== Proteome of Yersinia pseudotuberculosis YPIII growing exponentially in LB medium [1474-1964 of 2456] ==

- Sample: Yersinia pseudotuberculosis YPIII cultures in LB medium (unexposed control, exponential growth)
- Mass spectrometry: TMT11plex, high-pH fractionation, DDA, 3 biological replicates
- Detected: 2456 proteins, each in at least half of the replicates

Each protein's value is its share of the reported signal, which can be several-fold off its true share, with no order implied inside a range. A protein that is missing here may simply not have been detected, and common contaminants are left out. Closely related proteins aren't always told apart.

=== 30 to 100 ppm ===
- anmK – Anhydro-N-acetylmuramic acid kinase
- arnB – UDP-4-amino-4-deoxy-L-arabinose--oxoglutarate aminotransferase
- aroL – Shikimate kinase 2
- bioB – Biotin synthase
- dgt – Deoxyguanosinetriphosphate triphosphohydrolase
- fdhD – Sulfur carrier protein FdhD
- frdC – Fumarate reductase subunit C
- ghrB – Glyoxylate/hydroxypyruvate reductase B
- hisC – Histidinol-phosphate aminotransferase
- lacZ – Beta-galactosidase
- lsrK – Autoinducer-2 kinase
- mtnC – Enolase-phosphatase E1
- mutM – Formamidopyrimidine-DNA glycosylase
- nanT – Sialic acid transporter NanT
- nudC – NAD-capped RNA hydrolase NudC
- pdxA – 4-hydroxythreonine-4-phosphate dehydrogenase
- PIBX030
- PIBX066
- rlmH – Ribosomal RNA large subunit methyltransferase H
- ruvC – Crossover junction endodeoxyribonuclease RuvC
- slyX – Protein SlyX
- tmk – Thymidylate kinase
- ubiC – Chorismate pyruvate-lyase
- YPK_0094 – Diguanylate cyclase/phosphodiesterase
- YPK_0173 – Sensor histidine kinase EnvZ
- YPK_0176 – Heat shock protein 15
- YPK_0228 – Site-specific DNA-methyltransferase (adenine-specific)
- YPK_0258 – Taurine ABC transporter, periplasmic binding protein
- YPK_0367 – Transcriptional regulator, IclR family
- YPK_0517 – BolA family protein
- YPK_0543 – Putative glutathione S-transferase
- YPK_0546 – Inner membrane protein YqjE
- YPK_0556 – Altronate dehydratase
- YPK_0585 – Glycoamylase-like domain-containing protein
- YPK_0665
- YPK_0779 – Transcriptional regulator, LacI family
- YPK_0790 – Uncharacterized protein
- YPK_0837 – UPF0301 protein YPK_0837
- YPK_0920
- YPK_0961 – Transcriptional regulator, PadR-like family
- YPK_0984 – Sulfatase
- YPK_0997 – Chondroitin sulfate ABC lyase
- YPK_1049 – Cysteine desulfurase, sulfur acceptor subunit CsdE
- YPK_1052 – Glycine cleavage system transcriptional activator
- YPK_1064
- YPK_1097 – D,D-heptose 1,7-bisphosphate phosphatase
- YPK_1182 – RNA polymerase sigma factor
- YPK_1281 – 2Fe-2S ferredoxin
- YPK_1282 – Protein IscX
- YPK_1291 – Type IV pilus biogenesis/stability protein PilW
- YPK_1392 – UPF0178 protein YPK_1392
- YPK_1398 – RpoE-regulated lipoprotein
- YPK_1412 – Cysteine synthase
- YPK_1464 – Lytic murein transglycosylase B
- YPK_1529
- YPK_1577 – Glycosyl hydrolase-like 10 domain-containing protein
- YPK_1623 – Uncharacterized protein
- YPK_1659 – Uncharacterized protein
- YPK_1698
- YPK_1709 – Lipoprotein releasing system, transmembrane protein LolE
- YPK_1721
- YPK_1752 – Putative lipoprotein
- YPK_1768 – Patatin
- YPK_1795 – Sodium:dicarboxylate symporter
- YPK_1803 – 2-dehydro-3-deoxy-D-gluconate 5-dehydrogenase
- YPK_1829
- YPK_1873 – Phosphoethanolamine transferase EptA
- YPK_1875 – Aldo/keto reductase
- YPK_1884 – YjbD family (DUF3811)
- YPK_1895 – Phage shock protein B
- YPK_1896 – Phage shock protein C, PspC
- YPK_1899 – UPF0283 membrane protein YPK_1899
- YPK_1946 – Alkaline phosphatase
- YPK_2009 – Transcriptional regulator, AraC family
- YPK_2010
- YPK_2019 – Transaldolase
- YPK_2106 – Bcr/CflA family efflux transporter
- YPK_2108 – SpoVR family protein
- YPK_2135 – HTH-type transcriptional regulator HexR
- YPK_2178
- YPK_2252 – Iron permease FTR1
- YPK_2253 – Major facilitator superfamily MFS_1
- YPK_2420 – Flagellar basal-body rod protein FlgG
- YPK_2491 – Transcriptional regulator, LacI family
- YPK_2658
- YPK_2699 – OLD protein-like TOPRIM domain-containing protein
- YPK_2752 – Amino acid permease-associated region
- YPK_2787 – Inner membrane ABC transporter permease protein YejB
- YPK_2842
- YPK_2958
- YPK_2989 – CopG domain protein DNA-binding domain protein
- YPK_3004 – Ubiquinone biosynthesis hydroxylase, UbiH/UbiF/VisC/COQ6 family
- YPK_3118 – Phage-related membrane protein
- YPK_3156
- YPK_3165 – Copper-exporting P-type ATPase
- YPK_3167 – Cys-tRNA(Pro)/Cys-tRNA(Cys) deacylase
- YPK_3187 – Glycosyl transferase family 2
- YPK_3188 – NAD-dependent epimerase/dehydratase
- YPK_3279 – ROK family protein
- YPK_3307 – Glutamine amidotransferase class-II
- YPK_3371 – Beta-phosphoglucomutase family hydrolase
- YPK_3492 – Pyruvate dehydrogenase complex repressor
- YPK_3531 – Acetolactate synthase
- YPK_3551 – Type IV / VI secretion system protein, DotU family
- YPK_3617 – OmpA/MotB domain protein
- YPK_3620 – Trifunctional NAD biosynthesis/regulator protein NadR
- YPK_3678 – Lipopolysaccharide export system permease protein LptF
- YPK_3720 – Luciferase-like monooxygenase
- YPK_3776 – 2',3'-cyclic-nucleotide 2'-phosphodiesterase/3'-nucleotidase
- YPK_3837 – Subtilase cytotoxin subunit B
- YPK_3878 – ATP-grasp domain-containing protein
- YPK_3920
- YPK_3929
- YPK_3955 – HTH cro/C1-type domain-containing protein
- YPK_3992 – glycerophosphodiester phosphodiesterase
- YPK_3995 – Lysophospholipase L2
- YPK_4005 – UPF0261 protein YPK_4005
- YPK_4089
- YPK_4099
- YPK_4101 – Transcriptional regulator, LacI family
- zapA – Cell division protein ZapA

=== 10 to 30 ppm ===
- aat – Leucyl/phenylalanyl-tRNA--protein transferase
- apaG – Protein ApaG
- argA – Amino-acid acetyltransferase
- arnT – Undecaprenyl phosphate-alpha-4-amino-4-deoxy-L-arabinose arabinosyl transferase
- aroE – Shikimate dehydrogenase (NADP(+))
- astD – N-succinylglutamate 5-semialdehyde dehydrogenase
- bioF – 8-amino-7-oxononanoate synthase
- bioH – Pimeloyl-[acyl-carrier protein] methyl ester esterase
- cif – Protein-glutamine deamidase Cif
- crl – Sigma factor-binding protein Crl
- cysD – Sulfate adenylyltransferase subunit 2
- dapF – Diaminopimelate epimerase
- dctA – C4-dicarboxylate transport protein
- dtd – D-aminoacyl-tRNA deacylase
- fabR – HTH-type transcriptional repressor FabR
- ftsB – Cell division protein FtsB
- glpE – Thiosulfate sulfurtransferase GlpE
- ispE – 4-diphosphocytidyl-2-C-methyl-D-erythritol kinase
- kdpB – Potassium-transporting ATPase ATP-binding subunit
- kduI – 4-deoxy-L-threo-5-hexosulose-uronate ketol-isomerase
- lgt – Phosphatidylglycerol--prolipoprotein diacylglyceryl transferase
- matP – Macrodomain Ter protein
- mdtA – Multidrug resistance protein MdtA
- menC – o-succinylbenzoate synthase
- mgsA – Methylglyoxal synthase
- mltF – Membrane-bound lytic murein transglycosylase F
- moaC – Cyclic pyranopterin monophosphate synthase
- mraY – Phospho-N-acetylmuramoyl-pentapeptide-transferase
- mtnA – Methylthioribose-1-phosphate isomerase
- mtnB – Methylthioribulose-1-phosphate dehydratase
- mtnK – Methylthioribose kinase
- nanE – Putative N-acetylmannosamine-6-phosphate 2-epimerase
- nanK – N-acetylmannosamine kinase
- nhaP2 – K(+)/H(+) antiporter NhaP2
- nudK – GDP-mannose pyrophosphatase
- nuoH – NADH-quinone oxidoreductase subunit H
- PIBX056
- PIBX063
- PIBX064
- PIBX070
- PIBX076
- PIBX077
- PIBX089
- PIBX093
- PIBX096
- PIBX097
- plsX – Phosphate acyltransferase
- rlmC – 23S rRNA (uracil(747)-C(5))-methyltransferase RlmC
- rnhB – Ribonuclease HII
- ruvB – Holliday junction branch migration complex subunit RuvB
- surE – 5'/3'-nucleotidase SurE
- syd – Protein Syd
- ubiA – 4-hydroxybenzoate octaprenyltransferase
- ureF – Urease accessory protein UreF
- xni – Flap endonuclease Xni
- xseB – Exodeoxyribonuclease 7 small subunit
- YPK_0007 – Ornithine cyclodeaminase
- YPK_0014 – Aminotransferase class I and II
- YPK_0016 – Alpha amylase catalytic region
- YPK_0031 – DM13 domain-containing protein
- YPK_0043 – Selenocysteine-specific elongation factor
- YPK_0062 – Uncharacterized protein
- YPK_0068 – ABC transporter related
- YPK_0078 – Aromatic amino acid transport protein AroP
- YPK_0096 – Pectate lyase
- YPK_0104 – AsmA family protein
- YPK_0133 – Pirin domain protein
- YPK_0134 – Transcriptional regulator, LacI family
- YPK_0171
- YPK_0177 – HAD-superfamily hydrolase, subfamily IA, variant 3
- YPK_0180 – NUDIX hydrolase
- YPK_0230 – Phosphoglycolate phosphatase
- YPK_0240 – Transcriptional regulator, LacI family
- YPK_0247 – Integral membrane protein, YccS/YhfK family
- YPK_0254 – Phosphoribulokinase
- YPK_0261 – Taurine dioxygenase
- YPK_0310 – Transcriptional regulator, MerR family
- YPK_0319 – DNA topoisomerase type IA zn finger domain protein
- YPK_0327
- YPK_0366
- YPK_0377 – Maltose/maltodextrin transport system permease protein
- YPK_0385 – Type VI secretion system effector, Hcp1 family
- YPK_0386 – Type VI secretion protein, VC_A0107 family
- YPK_0387 – Type VI secretion protein, EvpB/VC_A0108 family
- YPK_0426 – Xanthine/uracil/vitamin C permease
- YPK_0427 – Mutator family transposase
- YPK_0450 – Transcriptional regulator, GntR family
- YPK_0453
- YPK_0516 – Putative anti-sigma B factor antagonist
- YPK_0545 – Inner membrane protein YqjK
- YPK_0552 – Regulatory protein GntR HTH
- YPK_0555 – Mannitol dehydrogenase domain
- YPK_0560 – YgjP-like metallopeptidase domain-containing protein
- YPK_0584 – Putative exported protein
- YPK_0593 – beta-glucosidase
- YPK_0603 – Endoribonuclease L-PSP
- YPK_0614 – Integrase family protein
- YPK_0615 – Uncharacterized protein
- YPK_0625 – Uncharacterized protein
- YPK_0639 – 7,8-dihydroneopterin aldolase
- YPK_0671 – cysteine-S-conjugate beta-lyase
- YPK_0695 – Fimbrial biogenesis outer membrane usher protein
- YPK_0737 – Diguanylate cyclase/phosphodiesterase with PAS/PAC sensor(S)
- YPK_0738 – Efflux transporter, RND family, MFP subunit
- YPK_0749 – Peptidase T
- YPK_0754 – Thiazolinyl imide reductase
- YPK_0767 – Leucine rich repeat variant
- YPK_0771 – Uncharacterized protein
- YPK_0785 – Putative siderophore biosynthesis protein IucB
- YPK_0841 – Deoxyribonuclease I
- YPK_0851
- YPK_0860 – 5-formyltetrahydrofolate cyclo-ligase
- YPK_0951 – Filamentation induced by cAMP protein Fic
- YPK_0960 – DUF3861 domain-containing protein
- YPK_0988 – N-acetylglucosamine-6-phosphate deacetylase
- YPK_0996 – Sulfatase
- YPK_0999 – Oligogalacturonate-specific porin
- YPK_1025 – Transcriptional regulator, LacI family
- YPK_1050 – cysteine desulfurase
- YPK_1060 – tRNA pseudouridine synthase C
- YPK_1083 – Glyoxalase/bleomycin resistance protein/dioxygenase
- YPK_1089 – Peptidyl-tRNA hydrolase ArfB
- YPK_1116 – Ribonucleoside-diphosphate reductase subunit beta
- YPK_1132
- YPK_1145 – Permease IIC component
- YPK_1146 – PTS system N,N'-diacetylchitobiose-specific EIIA component
- YPK_1164 – Cyclic-AMP phosphodiesterase
- YPK_1167 – Allophanate hydrolase subunit 1
- YPK_1221 – Transcriptional regulator, XRE family
- YPK_1250 – HAD superfamily (Subfamily IF) hydrolase, YfhB
- YPK_1257 – histidine kinase
- YPK_1262 – Nitrogen regulatory protein P-II
- YPK_1327 – Transcriptional regulatory protein BaeR
- YPK_1341 – Magnesium transporter MgtE
- YPK_1350
- YPK_1366 – Ypfj protein, zinc metalloprotease superfamily
- YPK_1373 – Arsenate reductase and related
- YPK_1376 – Binding-protein-dependent transport systems inner membrane component
- YPK_1394 – Acetyltransferase YPK_1394
- YPK_1406 – Transcriptional regulator, RpiR family
- YPK_1418 – Peptidase M24
- YPK_1424 – Two component transcriptional regulator, winged helix family
- YPK_1425 – histidine kinase
- YPK_1445 – DUF1479 domain-containing protein
- YPK_1466 – T6SS protein Cts1W
- YPK_1501 – Cytochrome c-type biogenesis protein CcmF
- YPK_1504 – Cytochrome c-type biogenesis protein CcmI
- YPK_1536
- YPK_1541 – ABC transporter related
- YPK_1546 – Ascorbate-specific PTS system EIIC component
- YPK_1549 – Transcriptional regulator, LacI family
- YPK_1579 – D-isomer specific 2-hydroxyacid dehydrogenase NAD-binding
- YPK_1594 – Glycosyl transferase family 3
- YPK_1614 – Transcriptional regulator, LacI family
- YPK_1647 – CRISPR-associated protein, Csy2 family
- YPK_1649 – CRISPR-associated protein, Csy4 family
- YPK_1674 – DinI family protein
- YPK_1680 – 7-methyl-GTP pyrophosphatase
- YPK_1692 – DNA polymerase III subunit delta'
- YPK_1701 – UPF0227 protein YPK_1701
- YPK_1722 – Pseudouridine synthase
- YPK_1726 – Methyl-accepting chemotaxis sensory transducer with Pas/Pac sensor
- YPK_1730 – Histidine acid phosphatase
- YPK_1744 – Magnesium-transporting ATPase, P-type 1
- YPK_1746
- YPK_1747 – Chemotaxis protein MotA
- YPK_1756 – Chemotaxis protein methyltransferase
- YPK_1792 – Oligogalacturonide lyase
- YPK_1808 – HAD-superfamily hydrolase, subfamily IA, variant 3
- YPK_1838 – NLP/P60 protein
- YPK_1842 – Putative phosphoenolpyruvate synthase regulatory protein
- YPK_1844 – Inner membrane protein
- YPK_1858 – Cyclopropane-fatty-acyl-phospholipid synthase
- YPK_1879 – C-type lysozyme inhibitor domain-containing protein
- YPK_1880
- YPK_1882
- YPK_1886
- YPK_1892 – Extracellular solute-binding protein family 5
- YPK_1893 – Sigma54 specific transcriptional regulator, Fis family
- YPK_1898 – YcjX family protein
- YPK_1910 – BD-FAE-like domain-containing protein
- YPK_1923 – Transcriptional regulator, DeoR family
- YPK_1937 – Two component transcriptional regulator, winged helix family
- YPK_1953 – Putative virulence factor SrfB
- YPK_1965 – Transcriptional regulator, LacI family
- YPK_1968 – cysteine-S-conjugate beta-lyase
- YPK_1980
- YPK_1981 – ROK family protein
- YPK_1982 – Transcriptional regulator, LysR family
- YPK_1999 – L-arabinose-binding periplasmic protein
- YPK_2014 – NAD-dependent epimerase/dehydratase
- YPK_2042 – Anthranilate synthase component 1
- YPK_2054 – Thioesterase superfamily protein
- YPK_2073
- YPK_2094 – Protein YeaC
- YPK_2120 – YcgL domain-containing protein YPK_2120
- YPK_2141 – ABC transporter related
- YPK_2161 – [Ribosomal protein uS5]-alanine N-acetyltransferase
- YPK_2164 – Cytoplasmic chaperone TorD family protein
- YPK_2166 – ROK family protein
- YPK_2171 – Extracellular solute-binding protein family 1
- YPK_2180
- YPK_2196 – AB hydrolase-1 domain-containing protein
- YPK_2197 – HEAT repeat domain-containing protein
- YPK_2199 – Uncharacterized protein
- YPK_2221 – Histidine utilization repressor
- YPK_2223 – N-formylglutamate amidohydrolase
- YPK_2242 – Peptidase M24
- YPK_2243 – Tellurite resistance protein TehB
- YPK_2246 – ABC transporter related
- YPK_2355
- YPK_2356 – Response regulator UvrY
- YPK_2357 – DUF2594 family protein
- YPK_2383 – Flagellar secretion chaperone FliS
- YPK_2385 – Transcriptional regulator, AraC family
- YPK_2396 – Flagellar hook-length control protein
- YPK_2407 – PfkB domain protein
- YPK_2414 – Transcriptional regulator, DeoR family
- YPK_2423 – Basal-body rod modification protein FlgD
- YPK_2428 – FlgN family protein
- YPK_2444 – N(4)-acetylcytidine amidohydrolase
- YPK_2465 – PTS system, mannose/fructose/sorbose family, IIC subunit
- YPK_2489 – YCII-related
- YPK_2496 – TRAP dicarboxylate transporter, DctP subunit
- YPK_2508 – L-fuconate dehydratase
- YPK_2520
- YPK_2529
- YPK_2532
- YPK_2539 – TonB-dependent siderophore receptor
- YPK_2556 – Putative sugar ABC transporter
- YPK_2563 – DUF218 domain-containing protein
- YPK_2572 – S-formylglutathione hydrolase
- YPK_2579 – Molybdopterin-synthase adenylyltransferase
- YPK_2614 – FAD linked oxidase domain protein
- YPK_2618 – Sulfurtransferase
- YPK_2622 – CoA-binding domain protein
- YPK_2626 – Inner membrane protein YccF
- YPK_2627 – Hypothetical membrane protein
- YPK_2653 – Murein endopeptidase K
- YPK_2663 – 2-oxoadipate dioxygenase/decarboxylase
- YPK_2695 – ABC transporter related
- YPK_2710 – Arginine transport ATP-binding protein ArtP
- YPK_2738 – Transcriptional regulator, DeoR family
- YPK_2746 – HAD-superfamily subfamily IB hydrolase, TIGR01490
- YPK_2750 – Transport system permease protein
- YPK_2754 – Transcriptional regulator, LysR family
- YPK_2804 – Uncharacterized protein
- YPK_2818 – Phage tail tube protein
- YPK_2819 – Mu tail sheath family protein
- YPK_2821 – Uncharacterized protein
- YPK_2829 – Transcriptional regulator, XRE family
- YPK_2841 – Major facilitator superfamily MFS_1
- YPK_2844
- YPK_2860 – Lysine decarboxylase
- YPK_2863 – ABC transporter related
- YPK_2887
- YPK_2901 – ABC transporter related
- YPK_2906 – NADH:flavin oxidoreductase/NADH oxidase
- YPK_2907 – Two component, sigma54 specific, transcriptional regulator, Fis family
- YPK_2924 – Putative gluconeogenesis factor
- YPK_2928
- YPK_2934 – Cof-like hydrolase
- YPK_2935 – Molybdate ABC transporter, ATPase subunit
- YPK_2943 – UDP-glucose 4-epimerase
- YPK_2947 – PsiF repeat protein
- YPK_2984 – Uncharacterized protein
- YPK_2986 – Alpha/beta hydrolase fold
- YPK_2992 – beta-N-acetylhexosaminidase
- YPK_3012 – Glutamate/aspartate import permease protein GltK
- YPK_3017 – DNA polymerase III subunit delta
- YPK_3022
- YPK_3025 – UPF0250 protein YPK_3025
- YPK_3028
- YPK_3036 – Antibiotic biosynthesis monooxygenase
- YPK_3045 – Monosaccharide-transporting ATPase
- YPK_3046 – Inositol 2-dehydrogenase
- YPK_3049 – methylmalonate-semialdehyde dehydrogenase (CoA acylating)
- YPK_3060 – Type VI secretion system effector, Hcp1 family
- YPK_3102 – Transcriptional regulator, XRE family
- YPK_3108 – DinI family protein
- YPK_3109 – DinI family protein
- YPK_3135 – Lipoprotein
- YPK_3149 – Integrase family protein
- YPK_3155
- YPK_3157 – ABC3 transporter permease C-terminal domain-containing protein
- YPK_3158 – Uncharacterized ABC transporter ATP-binding protein YbbA
- YPK_3164 – HTH-type transcriptional regulator CueR
- YPK_3175 – Potassium efflux system protein
- YPK_3185 – O-antigen biosynthesis protein Wxy
- YPK_3202 – Primosomal replication priB and priC
- YPK_3223 – DNA-binding transcriptional activator DecR
- YPK_3243 – Cytochrome bo(3) ubiquinol oxidase subunit 3
- YPK_3248 – 2-dehydropantoate 2-reductase
- YPK_3272 – Amino acid permease-associated region
- YPK_3275 – Phosphate regulon sensor protein PhoR
- YPK_3325 – Aminotransferase class V
- YPK_3358 – Two component transcriptional regulator, LytTR family
- YPK_3367 – CBS domain containing protein
- YPK_3378 – Transcriptional regulator, DeoR family
- YPK_3393 – Dimethylsulfoxide reductase, chain B
- YPK_3394 – Anaerobic dimethyl sulfoxide reductase, A subunit, DmsA/YnfE family
- YPK_3397 – Transcriptional regulator, DeoR family
- YPK_3418 – Dihydroxyacetone kinase, L subunit
- YPK_3420 – Short-chain dehydrogenase/reductase SDR
- YPK_3422 – Sugar-phosphate isomerase, RpiB/LacA/LacB family
- YPK_3425
- YPK_3444
- YPK_3448 – Nucleoside triphosphate pyrophosphohydrolase
- YPK_3451 – histidine kinase
- YPK_3471 – 2-amino-4-hydroxy-6-hydroxymethyldihydropteridine pyrophosphokinase
- YPK_3481 – Uncharacterized protein
- YPK_3494 – Aromatic amino acid transport protein AroP
- YPK_3503
- YPK_3519
- YPK_3544 – ABC transporter, ATPase subunit, ThiQ subfamily
- YPK_3549 – Uncharacterized protein
- YPK_3550 – Type VI secretion protein IcmF
- YPK_3552 – Type VI secretion protein, VC_A0114 family
- YPK_3558 – Type VI secretion system Vgr family protein
- YPK_3568 – Dual-specificity RNA pseudouridine synthase RluA
- YPK_3586 – Peptidyl-prolyl cis-trans isomerase
- YPK_3612
- YPK_3619 – Filamentation induced by cAMP protein Fic
- YPK_3630 – Patatin
- YPK_3634
- YPK_3639 – Pectinesterase
- YPK_3663 – Uncharacterized protein
- YPK_3676 – Integrase family protein
- YPK_3680 – DNA-directed DNA polymerase
- YPK_3685 – YhcH/YjgK/YiaL family protein
- YPK_3688 – Binding-protein-dependent transport systems inner membrane component
- YPK_3690 – Glutathione import ATP-binding protein GsiA
- YPK_3703 – Semialdehyde dehydrogenase NAD-binding domain-containing protein
- YPK_3706 – ABC transporter related
- YPK_3715
- YPK_3733 – Protein-export membrane protein SecG
- YPK_3741 – Two component transcriptional regulator, winged helix family
- YPK_3742 – histidine kinase
- YPK_3763 – YdgH/BhsA/McbA-like domain-containing protein
- YPK_3780 – DUF3757 domain-containing protein
- YPK_3786 – Phospholipase/Carboxylesterase
- YPK_3828
- YPK_3861 – Diacylglycerol kinase
- YPK_3874 – Integral membrane protein TerC
- YPK_3879 – Adenine/guanine phosphoribosyltransferase
- YPK_3880 – Sucrose phosphatase-like domain-containing protein
- YPK_3882 – ATP/GTP-binding protein
- YPK_3884 – Methylenetetrahydrofolate reductase
- YPK_3922 – Inner membrane protein involved in acetate transport
- YPK_3948 – Carbon starvation protein CstA
- YPK_3949 – Protein tyrosine/serine phosphatase
- YPK_3958 – Glycerophosphodiester phosphodiesterase
- YPK_3990
- YPK_4004 – TIM-barrel domain-containing protein
- YPK_4009
- YPK_4015 – Adenylate cyclase
- YPK_4021 – Amino acid permease-associated region
- YPK_4093 – Methylenetetrahydrofolate reductase
- YPK_4105
- YPK_4117 – DUF1454 family protein
- YPK_4133 – histidine kinase
- YPK_4134 – Transcriptional regulator, AraC family
- YPK_4143 – Divergent polysaccharide deacetylase
- YPK_4173 – Putative transcriptional regulator
- YPK_4179
- YPK_4190 – Sensory histidine kinase/phosphatase NtrB
- YPK_4206 – GntR domain protein
- YPK_4215 – Transcriptional regulator, AsnC family
- YPK_4233 – Phosphate transport system permease protein PstA
- YPK_RS10800